**VIT_12s0028g03380, ADP/ATP translocase, Vitis vinifera**

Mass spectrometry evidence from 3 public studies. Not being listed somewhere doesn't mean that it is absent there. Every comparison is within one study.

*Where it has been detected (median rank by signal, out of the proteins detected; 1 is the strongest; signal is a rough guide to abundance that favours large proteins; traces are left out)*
* leaf petiole (Vitis vinifera with Grapevine red blotch virus)	#170 of 4000 (1 study)
* leaf petiole	#270 of 3900 (1 study)
* berry skin (Vitis vinifera with Vitis labrusca)	#180 of 820 (1 study)
* berry skin	#210 of 1000 (1 study)
* leaf (Vitis vinifera with Grapevine red blotch virus)	#380 of 3000 (1 study)
* berry skin (Vitis vinifera with Vitis berlandieri with Vitis riparia)	#220 of 1000 (1 study)
* leaf	#430 of 2900 (1 study)
* young leaf (Vitis vinifera with Grapevine red blotch virus)	#450 of 2400 (1 study)
* young leaf	#460 of 2400 (1 study)
* berry mesocarp	#360 of 1400 (1 study)

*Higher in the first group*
* berry mesocarp of Niagara Rosada grapevine | post-veraison vs veraison | 1.6-fold (n=3)

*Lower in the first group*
* berry mesocarp of Niagara Rosada grapevine | veraison vs pre-veraison | 2.5-fold (n=3)